# Polar metabolites in mouse CD8 T cells from graft-versus-host disease versus naive CD8 T cells

Graft-versus-host disease arises when donor T cells given with a bone marrow transplant attack the recipient's tissues. CD8 T cells were recovered from mice seven days after transplantation and compared with naive CD8 T cells. Both populations were stimulated for one hour on anti-CD3/CD28-coated plates in the presence of 13C-labelled palmitate before extraction.

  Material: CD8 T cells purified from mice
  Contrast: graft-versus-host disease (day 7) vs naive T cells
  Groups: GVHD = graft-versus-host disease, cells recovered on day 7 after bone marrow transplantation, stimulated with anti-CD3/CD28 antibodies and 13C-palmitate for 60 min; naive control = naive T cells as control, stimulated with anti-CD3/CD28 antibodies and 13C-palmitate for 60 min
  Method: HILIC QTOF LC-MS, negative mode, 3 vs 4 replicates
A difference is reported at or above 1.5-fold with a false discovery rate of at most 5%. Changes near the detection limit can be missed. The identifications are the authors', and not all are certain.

Of 13 compounds compared, 2 were higher and none lower in “GVHD” than in “naive control”.

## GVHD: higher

| molecule | fold | same direction in |
| --- | --- | --- |
| Pentose phosphate | 7.6× | 3/3 |
| ADP | 2.7× | 3/3 |

Pentose phosphates (ribose-5-phosphate and xylulose-5-phosphate, not separated) rise most, consistent with pentose phosphate pathway activity supplying ribose for nucleotide synthesis in proliferating effector T cells. The two groups differ in their whole activation history in vivo, not in a single factor, so the change reflects effector versus naive state as a whole.